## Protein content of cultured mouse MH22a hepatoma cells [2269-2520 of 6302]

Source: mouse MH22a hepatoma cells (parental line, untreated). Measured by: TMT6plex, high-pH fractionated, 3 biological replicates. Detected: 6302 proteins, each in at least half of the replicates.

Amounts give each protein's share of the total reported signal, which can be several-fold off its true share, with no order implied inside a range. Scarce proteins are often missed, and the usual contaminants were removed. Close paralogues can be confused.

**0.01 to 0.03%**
2310022A10Rik; Acaa1a; Acad11; Acat2; Acox3; Acsf3; Acsl1; Adam17; Adrbk1; Aebp1; Afg3l1; Agfg2; Agpat5; Ahnak2; Aif1l; Akap1; Alg2; Ankle2; Arhgap1; Arhgap17; Arhgef5; Aspscr1; Atad2b; Atg7; Atl2; Atp6v1f.
Atp9b; Bcar1; Bcas3; Bccip; Bcr; Btf3; Calm1; Cbx8; Ccnd1; Ccnh; Cd44; Cd63; Cdc42; Cdc42ep4; Cdk1; Cdk7; Chchd6; Chmp2a; Clns1a; Cltb; Commd2; Comt; Cops3; Coro1a; Cpt2; Crk.
Ctc1; Cycs; Ddx39a; Ddx49; Degs1; Des; Dhrs1; Dhrs7; Dhx16; Dhx35; Dhx38; Dis3l2; Dnajb11; Dnajb4; Dock9; Dpf3; Dpp8; Drg1; Dync1li1; Ears2; Edc3; Eif1a; Eif2b1; Eif4e; Emc8; Ep400.
Epn1; Erp29; Exoc3; Fam3c; Fnbp1l; G3bp2; Gaa; Gar1; Gcc1; Gfm2; Gm364; Gnaq; Gnb2; Gpkow; Grwd1; Gtf2b; Gtf2e2; Gtse1; H1-3; Hacd3; Hccs; Hdac3; Heatr5a; Hook3; Ino80; Inpp5b.
Ints7; Irf2bp1; Isy1; Kif22; Kif2c; Kif7; Kmt2c; Ldhb; Lman2; Lmbrd2; Lonp2; Lsm14a; Lzic; Map2k4; Mapk1; Metap1; Mettl13; Mfsd1; Mical2; Mif; Mink1; Mis18bp1; Mocs3; Mpp2; Mrpl1; Mrpl38.
Mrpl4; Mrps2; Mrps30; Mrps35; Mrps6; Mtmr6; Myo5b; Naa30; Nab2; Naf1; Ncoa1; Nek1; Nf1; Nfxl1; Nid1; Nifk; Nmd3; Nsdhl; Nt5c2; Nt5c3a; Nuf2; Oxr1; Pafah1b3; Pbdc1; Pcid2; Pck2.
Pdia5; Pdlim7; Peak1; Pfdn4; Pgrmc1; Phax; Phf6; Pi4ka; Pikfyve; Pir; Plod1; Plscr1; Poglut2; Pold3; Polr1e; Ppil4; Ppp1r13l; Ppp1r8; Ppp1r9b; Prodh; Psmb3; Psmb7; Ptpn2; Ptrh2; Pus1; Pycr3.
Q6PIU9; Rab1a; Rab31; Rac1; Ranbp9; Rfc1; Rhox5; Ripk1; Rlf; Rnf114; Rpl37a; Rpl38; Rwdd1; Scpep1; Sdhb; Sfr1; Sgpp1; Sh3bgrl; Slc12a9; Slc16a1; Slc25a10; Slc25a20; Slc38a2; Slc7a11; Snap23; Snta1.
Snx12; Snx30; Spout1; Strn3; Strn4; Stx12; Stx2; Suz12; Syap1; Syne3; Tbc1d1; Tcf20; Tex14; Tmed4; Tmem109; Tmem199; Trappc3; Trim26; Trp53bp2; Tspan3; Ttc5; Ttf1; Tubgcp3; Tulp3; Txlna; Ubfd1.
Uchl3; Uhrf2; Uqcrb; Usp28; Utp11; Vipas39; Vps26b; Vps52; Wdr4; Wdr5; Wdr74; Xrn2; Ythdc1; Zbtb48; Zc3h14; Zfx; Zmat2; Znf143.